FASN2, 3-oxoacyl-[acyl-carrier-protein] reductase in Drosophila melanogaster

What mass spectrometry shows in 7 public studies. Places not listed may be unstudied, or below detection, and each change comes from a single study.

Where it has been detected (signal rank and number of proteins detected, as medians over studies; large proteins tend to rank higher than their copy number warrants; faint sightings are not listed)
• whole body	rank 570 of 4300 (2 studies, 480 to 660)
• larva	rank 1000 of 5100 (2 studies, 580 to 1500)
• prepupa	rank 1600 of 6900 (1 study)

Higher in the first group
• dissected guts of adult female Drosophila melanogaster; P. entomophila infection (16 h) vs uninfected: quantified only in female 16 h infected (n=5)

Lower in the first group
• wing imaginal discs of third-instar larvae of Drosophila melanogaster; RpS3 heterozygous mutant vs wild type: 2.1-fold (n=3)

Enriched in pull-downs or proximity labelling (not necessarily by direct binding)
• immunoprecipitates from synaptosome preparations of adult Drosophila melanogaster heads; anti-BRP immunoprecipitation vs IgG control: 9.8-fold (n=4)